Macaca fascicularis A0A2K5TY19 (Haptoglobin)

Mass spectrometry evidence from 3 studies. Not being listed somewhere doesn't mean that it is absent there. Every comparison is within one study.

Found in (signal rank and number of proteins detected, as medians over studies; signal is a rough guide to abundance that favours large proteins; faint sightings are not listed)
• liver	rank 100 of 4300 (1 study)
• spinal cord	rank 300 of 5200 (1 study)
• sperm	rank 1000 of 1500 (1 study)